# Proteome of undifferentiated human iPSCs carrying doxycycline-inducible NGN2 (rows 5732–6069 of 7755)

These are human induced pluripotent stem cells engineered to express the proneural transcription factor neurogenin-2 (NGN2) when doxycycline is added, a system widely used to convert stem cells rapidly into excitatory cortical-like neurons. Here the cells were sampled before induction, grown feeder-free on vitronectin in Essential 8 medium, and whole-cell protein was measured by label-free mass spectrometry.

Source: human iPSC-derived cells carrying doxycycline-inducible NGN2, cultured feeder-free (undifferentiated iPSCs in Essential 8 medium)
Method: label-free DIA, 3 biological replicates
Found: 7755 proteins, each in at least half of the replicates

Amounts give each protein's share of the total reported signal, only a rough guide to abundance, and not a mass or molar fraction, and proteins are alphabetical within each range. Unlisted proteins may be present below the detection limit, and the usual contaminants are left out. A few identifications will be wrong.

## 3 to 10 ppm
gene name	protein name
ABCC4	ATP-binding cassette sub-family C member 4
ABHD14B	Putative protein-lysine deacylase ABHD14B
ABR	Active breakpoint cluster region-related protein
ACOX3	Peroxisomal acyl-coenzyme A oxidase 3
AKIRIN2	Akirin-2
AKT1S1	Proline-rich AKT1 substrate 1
ALDH5A1	Succinate-semialdehyde dehydrogenase, mitochondrial
ALG3	Dol-P-Man:Man(5)GlcNAc(2)-PP-Dol alpha-1,3-mannosyltransferase
ALKBH8	tRNA (carboxymethyluridine(34)-5-O)-methyltransferase ALKBH8
AMD1	S-adenosylmethionine decarboxylase proenzyme
ANKMY2	Ankyrin repeat and MYND domain-containing protein 2
ANOS1	Anosmin-1
ANTXR2	Anthrax toxin receptor 2
AP4E1	AP-4 complex subunit epsilon-1
AP5M1	AP-5 complex subunit mu-1
AP5Z1	AP-5 complex subunit zeta-1
APC2	Adenomatous polyposis coli protein 2
ARHGAP19	Rho GTPase-activating protein 19
ARHGAP28	Rho GTPase-activating protein 28
ARHGAP32	Rho GTPase-activating protein 32
ARHGAP4	Rho GTPase-activating protein 4
ARRDC1	Arrestin domain-containing protein 1
ARSA	Arylsulfatase A
ARSK	Arylsulfatase K
ATAT1	Alpha-tubulin N-acetyltransferase 1
ATF7	Cyclic AMP-dependent transcription factor ATF-7
ATG14	Beclin 1-associated autophagy-related key regulator
ATP1A2	Sodium/potassium-transporting ATPase subunit alpha-2
ATP5MF	ATP synthase F(0) complex subunit f, mitochondrial
B4GALT6	Beta-1,4-galactosyltransferase 6
BAD	Bcl2-associated agonist of cell death
BAG5	BAG family molecular chaperone regulator 5
BANP	Protein BANP
BAP1	Ubiquitin carboxyl-terminal hydrolase BAP1
BARD1	BRCA1-associated RING domain protein 1
BAZ2B	Bromodomain adjacent to zinc finger domain protein 2B
BBX	HMG box transcription factor BBX
BCL9	B-cell CLL/lymphoma 9 protein
BCL9L	B-cell CLL/lymphoma 9-like protein
BLOC1S3	Biogenesis of lysosome-related organelles complex 1 subunit 3
BOLA1	BolA-like protein 1
BPGM	Bisphosphoglycerate mutase
BRMS1L	Breast cancer metastasis-suppressor 1-like protein
BTN2A1	Butyrophilin subfamily 2 member A1
C17orf75	Protein Njmu-R1
C19orf12	Protein C19orf12
C1orf52	UPF0690 protein C1orf52
C2CD4C	C2 calcium-dependent domain-containing protein 4C
C6orf47	Uncharacterized protein C6orf47
C7orf25	UPF0415 protein C7orf25
CALCOCO2	Calcium-binding and coiled-coil domain-containing protein 2
CAMK4	Calcium/calmodulin-dependent protein kinase type IV
CARMIL2	Capping protein, Arp2/3 and myosin-I linker protein 2
CASP7	Caspase-7
CBR3	Carbonyl reductase [NADPH] 3
CC2D1B	Coiled-coil and C2 domain-containing protein 1B
CCDC22	Coiled-coil domain-containing protein 22
CCDC77	Coiled-coil domain-containing protein 77
CCDC93	Coiled-coil domain-containing protein 93
CCNT1	Cyclin-T1
CCPG1	Cell cycle progression protein 1
CDC42EP4	Cdc42 effector protein 4
CDC6	Cell division control protein 6 homolog
CENPN	Centromere protein N
CENPQ	Centromere protein Q
CENPT	Centromere protein T
CEP170B	Centrosomal protein of 170 kDa protein B
CEP192	Centrosomal protein of 192 kDa
CEP85	Centrosomal protein of 85 kDa
CERK	Ceramide kinase
CHMP3	Charged multivesicular body protein 3
CHST10	Carbohydrate sulfotransferase 10
CHURC1	Protein Churchill
CNTNAP1	Contactin-associated protein 1
COL23A1	Collagen alpha-1(XXIII) chain
COMMD7	COMM domain-containing protein 7
CTDNEP1	CTD nuclear envelope phosphatase 1
DFFB	DNA fragmentation factor subunit beta
DNAJB4	DnaJ homolog subfamily B member 4
DNAJC18	DnaJ homolog subfamily C member 18
DNMBP	Dynamin-binding protein
DOCK3	Dedicator of cytokinesis protein 3
DONSON	Protein downstream neighbor of Son
DSE	Dermatan-sulfate epimerase
DUSP3	Dual specificity protein phosphatase 3
EDRF1	Erythroid differentiation-related factor 1
EGLN1	Egl nine homolog 1
EHBP1	EH domain-binding protein 1
EHD2	EH domain-containing protein 2
ELF2	ETS-related transcription factor Elf-2
ELP6	Elongator complex protein 6
EML1	Echinoderm microtubule-associated protein-like 1
ENDOD1	Endonuclease domain-containing 1 protein
EPB41L4B	Band 4.1-like protein 4B
EPC1	Enhancer of polycomb homolog 1
ERCC1	DNA excision repair protein ERCC-1
ERF	ETS domain-containing transcription factor ERF
ERVK3-1	Endogenous retrovirus group K3 member 1
FAM111B	Serine protease FAM111B
FAM117B	Protein FAM117B
FAM120C	Constitutive coactivator of PPAR-gamma-like protein 2
FANCL	E3 ubiquitin-protein ligase FANCL
FBN2	Fibrillin-2
FBP1	Fructose-1,6-bisphosphatase 1
FBXL6	F-box/LRR-repeat protein 6
FEM1B	Protein fem-1 homolog B
FKBP14	Peptidyl-prolyl cis-trans isomerase FKBP14
FOXA2	Hepatocyte nuclear factor 3-beta
FSAF1	40S small subunit processome assembly factor 1
FUCA1	Tissue alpha-L-fucosidase
FUT8	Alpha-(1,6)-fucosyltransferase
GALT	Galactose-1-phosphate uridylyltransferase
GEMIN7	Gem-associated protein 7
GGT7	Glutathione hydrolase 7
GHDC	GH3 domain-containing protein
GIT2	ARF GTPase-activating protein GIT2
GLT8D1	Glycosyltransferase 8 domain-containing protein 1
GPC3	Glypican-3
GPM6B	Neuronal membrane glycoprotein M6-b
GRAMD4	GRAM domain-containing protein 4
GTF2H3	General transcription factor IIH subunit 3
GTF2H4	General transcription factor IIH subunit 4
HDAC7	Histone deacetylase 7
HMGCL	Hydroxymethylglutaryl-CoA lyase, mitochondrial
HMGN5	High mobility group nucleosome-binding domain-containing protein 5
HMGXB4	HMG domain-containing protein 4
HOOK2	Protein Hook homolog 2
IFT74	Intraflagellar transport protein 74 homolog
IFT81	Intraflagellar transport protein 81 homolog
IGSF1	Immunoglobulin superfamily member 1
IGSF3	Immunoglobulin superfamily member 3
ING1	Inhibitor of growth protein 1
INPP4A	Inositol polyphosphate-4-phosphatase type I A
INSIG1	Insulin-induced gene 1 protein
IQCB1	IQ calmodulin-binding motif-containing protein 1
ITCH	E3 ubiquitin-protein ligase Itchy homolog
JAK1	Tyrosine-protein kinase JAK1
KANK1	KN motif and ankyrin repeat domain-containing protein 1
KANSL1	KAT8 regulatory NSL complex subunit 1
KBTBD4	Kelch repeat and BTB domain-containing protein 4
KBTBD7	Kelch repeat and BTB domain-containing protein 7
KIF5A	Kinesin heavy chain isoform 5A
KLHDC3	Kelch domain-containing protein 3
KLHL11	Kelch-like protein 11
LAGE3	EKC/KEOPS complex subunit LAGE3
LCK	Tyrosine-protein kinase Lck
LMO4	LIM domain transcription factor LMO4
LPAR2	Lysophosphatidic acid receptor 2
LRIG2	Leucine-rich repeats and immunoglobulin-like domains protein 2
LRP6	Low-density lipoprotein receptor-related protein 6
LRRC14	Leucine-rich repeat-containing protein 14
MACO1	Macoilin
MAN1A1	Mannosyl-oligosaccharide 1,2-alpha-mannosidase IA
MAN1A2	Mannosyl-oligosaccharide 1,2-alpha-mannosidase IB
MAP3K3	Mitogen-activated protein kinase kinase kinase 3
MAPK7	Mitogen-activated protein kinase 7
MAPK8	Mitogen-activated protein kinase 8
MAPKAPK3	MAP kinase-activated protein kinase 3
MAPKAPK5	MAP kinase-activated protein kinase 5
MBD4	Methyl-CpG-binding domain protein 4
MCF2L	Guanine nucleotide exchange factor DBS
MDP1	Magnesium-dependent phosphatase 1
ME1	NADP-dependent malic enzyme
MED25	Mediator of RNA polymerase II transcription subunit 25
MED8	Mediator of RNA polymerase II transcription subunit 8
MEGF8	Multiple epidermal growth factor-like domains protein 8
MICALL1	MICAL-like protein 1
MIEF2	Mitochondrial dynamics protein MID49
MKRN2	E3 ubiquitin-protein ligase makorin-2
MREG	Melanoregulin
MT-CO1	Cytochrome c oxidase subunit 1
MTCL2	Microtubule cross-linking factor 2
MTHFS	5-formyltetrahydrofolate cyclo-ligase
MTRF1	Peptide chain release factor 1, mitochondrial
MUL1	Mitochondrial ubiquitin ligase activator of NFKB 1
NABP2	SOSS complex subunit B1
NANOG	Homeobox protein NANOG
NAT8L	N-acetylaspartate synthetase
NCAPD3	Condensin-2 complex subunit D3
NCS1	Neuronal calcium sensor 1
NDN	Necdin
NDOR1	NADPH-dependent diflavin oxidoreductase 1
NF2	Merlin
NFASC	Neurofascin
NFATC2IP	NFATC2-interacting protein
NFKBIB	NF-kappa-B inhibitor beta
NGFR	Tumor necrosis factor receptor superfamily member 16
NMRAL1	NmrA-like family domain-containing protein 1
NRDE2	Nuclear exosome regulator NRDE2
NSMAF	Protein FAN
NUB1	NEDD8 ultimate buster 1
NUBPL	Iron-sulfur cluster transfer protein NUBPL
NUDT12	NAD-capped RNA hydrolase NUDT12
NUP42	Nucleoporin NUP42
ORC1	Origin recognition complex subunit 1
OSTM1	Osteopetrosis-associated transmembrane protein 1
PAAT	ATPase PAAT
PCDHGB6	Protocadherin gamma-B6
PDLIM2	PDZ and LIM domain protein 2
PDP2	[Pyruvate dehydrogenase [acetyl-transferring]]-phosphatase 2, mitochondrial
PEDS1	Plasmanylethanolamine desaturase 1
PHF2	Lysine-specific demethylase PHF2
PIAS4	E3 SUMO-protein ligase PIAS4
PIGA	Phosphatidylinositol N-acetylglucosaminyltransferase subunit A
PIP4P1	Type 1 phosphatidylinositol 4,5-bisphosphate 4-phosphatase
PIPSL	Putative PIP5K1A and PSMD4-like protein
PLEKHA8	Pleckstrin homology domain-containing family A member 8
PLPP6	Polyisoprenoid diphosphate/phosphate phosphohydrolase PLPP6
PLXDC2	Plexin domain-containing protein 2
PNMA8A	Paraneoplastic antigen-like protein 8A
PON2	Serum paraoxonase/arylesterase 2
PPFIBP2	Liprin-beta-2
PPP2R3B	Serine/threonine-protein phosphatase 2A regulatory subunit B'' subunit beta
PPP4R3B	Serine/threonine-protein phosphatase 4 regulatory subunit 3B
PRKAB1	5'-AMP-activated protein kinase subunit beta-1
PRMT6	Protein arginine N-methyltransferase 6
PROSER1	Proline and serine-rich protein 1
PRR14L	Protein PRR14L
RAB19	Ras-related protein Rab-19
RAB39A	Ras-related protein Rab-39A
RAB39B	Ras-related protein Rab-39B
RABEPK	Rab9 effector protein with kelch motifs
RAP2A	Ras-related protein Rap-2a
RARRES2	Retinoic acid receptor responder protein 2
RASSF2	Ras association domain-containing protein 2
RBSN	Rabenosyn-5
RC3H1	Roquin-1
RFWD3	E3 ubiquitin-protein ligase RFWD3
RND2	Rho-related GTP-binding protein RhoN
RNF31	E3 ubiquitin-protein ligase RNF31
RRN3	RNA polymerase I-specific transcription initiation factor RRN3
RSBN1	Lysine-specific demethylase 9
RSPRY1	RING finger and SPRY domain-containing protein 1
RTN2	Reticulon-2
RUFY3	Protein RUFY3
RUNX1T1	Protein CBFA2T1
RYBP	RING1 and YY1-binding protein
SAT2	Thialysine N-epsilon-acetyltransferase
SATB1	DNA-binding protein SATB1
SBF1	Myotubularin-related protein 5
SBF2	Myotubularin-related protein 13
SCARF2	Scavenger receptor class F member 2
SDK2	Protein sidekick-2
SEC11C	Signal peptidase complex catalytic subunit SEC11C
SEMA4D	Semaphorin-4D
SENP6	Sentrin-specific protease 6
SERPINB1	Leukocyte elastase inhibitor
SF3B4	Splicing factor 3B subunit 4
SFXN2	Sideroflexin-2
SFXN4	Sideroflexin-4
SIN3B	Paired amphipathic helix protein Sin3b
SIRPA	Tyrosine-protein phosphatase non-receptor type substrate 1
SLC25A32	Solute carrier family 25 member 32
SLC27A1	Long-chain fatty acid transport protein 1
SLC30A7	Zinc transporter 7
SLC41A3	Solute carrier family 41 member 3
SLC5A3	Sodium/myo-inositol cotransporter
SLC7A6	Y+L amino acid transporter 2
SMIM8	Small integral membrane protein 8
SNAPIN	SNARE-associated protein Snapin
SNRNP48	U11/U12 small nuclear ribonucleoprotein 48 kDa protein
SNX30	Sorting nexin-30
SOX3	Transcription factor SOX-3
SPATA20	Spermatogenesis-associated protein 20
SPATA33	Spermatogenesis-associated protein 33
SPNS1	Protein spinster homolog 1
SREBF2	Sterol regulatory element-binding protein 2
SRGAP1	SLIT-ROBO Rho GTPase-activating protein 1
SSH3	Protein phosphatase Slingshot homolog 3
ST3GAL2	CMP-N-acetylneuraminate-beta-galactosamide-alpha-2,3-sialyltransferase 2
STAM2	Signal transducing adapter molecule 2
STK35	Serine/threonine-protein kinase 35
SUPT20H	Transcription factor SPT20 homolog
TAF10	Transcription initiation factor TFIID subunit 10
TAF1A	TATA box-binding protein-associated factor RNA polymerase I subunit A
TAF1C	TATA box-binding protein-associated factor RNA polymerase I subunit C
TAF3	Transcription initiation factor TFIID subunit 3
TAF5L	TAF5-like RNA polymerase II p300/CBP-associated factor-associated factor 65 kDa subunit 5L
TANGO6	Transport and Golgi organization protein 6 homolog
TCN2	Transcobalamin-2
TEAD3	Transcriptional enhancer factor TEF-5
TEX264	Testis-expressed protein 264
TFAP2C	Transcription factor AP-2 gamma
TGFBRAP1	Transforming growth factor-beta receptor-associated protein 1
TJAP1	Tight junction-associated protein 1
TLE4	Transducin-like enhancer protein 4
TMEM135	Transmembrane protein 135
TMEM35A	Novel acetylcholine receptor chaperone
TMEM68	DGAT1/2-independent enzyme synthesizing storage lipids
TNIP1	TNFAIP3-interacting protein 1
TNRC6C	Trinucleotide repeat-containing gene 6C protein
TNS3	Tensin-3
TPST2	Protein-tyrosine sulfotransferase 2
TRAF4	TNF receptor-associated factor 4
TRAFD1	TRAF-type zinc finger domain-containing protein 1
TRIM32	E3 ubiquitin-protein ligase TRIM32
TRIM5	Tripartite motif-containing protein 5
TRIM56	E3 ubiquitin-protein ligase TRIM56
TRMU	Mitochondrial tRNA-specific 2-thiouridylase 1
TSC22D1	TSC22 domain family protein 1
TSEN54	tRNA-splicing endonuclease subunit Sen54
TSPYL2	Testis-specific Y-encoded-like protein 2
TSPYL5	Testis-specific Y-encoded-like protein 5
TTC28	Tetratricopeptide repeat protein 28
TTC31	Tetratricopeptide repeat protein 31
TYW1	S-adenosyl-L-methionine-dependent tRNA 4-demethylwyosine synthase TYW1
TYW5	tRNA wybutosine-synthesizing protein 5
UAP1L1	UDP-N-acetylhexosamine pyrophosphorylase-like protein 1
UBAP1	Ubiquitin-associated protein 1
UGT3A2	UDP-glucuronosyltransferase 3A2
ULK3	Serine/threonine-protein kinase ULK3
UNC13A	Protein unc-13 homolog A
VAMP4	Vesicle-associated membrane protein 4
VAV3	Guanine nucleotide exchange factor VAV3
VEZF1	Vascular endothelial zinc finger 1
VMP1	Vacuole membrane protein 1
WBP4	WW domain-binding protein 4
WDR20	WD repeat-containing protein 20
WDR24	GATOR2 complex protein WDR24
WDR37	WD repeat-containing protein 37
YEATS2	YEATS domain-containing protein 2
ZBED5	Zinc finger BED domain-containing protein 5
ZBTB21	Zinc finger and BTB domain-containing protein 21
ZBTB33	Transcriptional regulator Kaiso
ZDHHC12	Palmitoyltransferase ZDHHC12
ZDHHC20	Palmitoyltransferase ZDHHC20
ZFYVE16	Zinc finger FYVE domain-containing protein 16
ZFYVE26	Zinc finger FYVE domain-containing protein 26
ZFYVE27	Protrudin
ZFYVE9	Zinc finger FYVE domain-containing protein 9
ZNF146	Zinc finger protein OZF
ZNF48	Zinc finger protein 48
ZNF649	Zinc finger protein 649
ZNF768	Zinc finger protein 768
ZNF98/ZNF492	Zinc finger protein 98
ZSCAN10	Zinc finger and SCAN domain-containing protein 10
ZSWIM8	Zinc finger SWIM domain-containing protein 8
ZYG11B	Protein zyg-11 homolog B